Polar metabolites in skeletal muscle of untrained obese adults (Homo sapiens), positive-mode LC-MS

Skeletal muscle biopsies came from obese adults at the first visit of a mild-intensity exercise training study, before training. Extracts were analysed by reversed-phase liquid chromatography–mass spectrometry in positive ion mode, which suits amino acids, carnitines and other basic metabolites.

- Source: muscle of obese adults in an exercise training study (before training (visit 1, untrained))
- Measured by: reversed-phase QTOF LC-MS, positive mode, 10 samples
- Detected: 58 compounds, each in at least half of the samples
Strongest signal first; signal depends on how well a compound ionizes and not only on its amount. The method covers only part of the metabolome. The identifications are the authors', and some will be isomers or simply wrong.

Creatine; Leucine; Acetylcarnitine; Nicotinamide; IMP; Hypoxanthine; Valine; Glutathione disulfide; Proline; Tyrosine; Carnitine; Methionine; 5-Aminopentanoic acid; Pantothenic acid; Isobutyrylcarnitine (tentative); Glycerophosphocholine; CAR 14:1 (tentative); CAR 3:0 (tentative); 3-Dehydroxycarnitine; Hexanoylcarnitine (tentative); DG 16:0_16:0.
LPC 16:0; Cholesterol; Inosine; Phenylalanine; N-Acetylserine; LPE 18:0; Carnosine; Phosphocreatine; Isovalerylcarnitine (tentative); Histamine; MG 18:1; CAR 8:1 (tentative); Azelaic acid; Ophthalmic acid; CAR 12:1 (tentative); NAD+; 5'-Methylthioadenosine; CAR 12:0;O (tentative); Lysine; CAR 20:0 (tentative); Kynurenine.
MG 14:0; Histidine; CAR 20:2 (tentative); Suberic acid; Trimethylamine; 5alpha-Androstane-3alpha,17beta-diol; cAMP; Guanine; Balenine; N-alpha-Acetyllysine; Cortisol; 3-Methylhistamine; Guanosine; Norepinephrine; S-Adenosylhomocysteine; Citrulline.

Creatine ranks first, and acetylcarnitine, free carnitine and a series of acylcarnitines reflect fatty acid and branched-chain amino acid oxidation in muscle mitochondria; many acylcarnitine assignments are tentative. The muscle dipeptides carnosine and balenine are present, and phosphocreatine is labile and readily breaks down to creatine after sampling.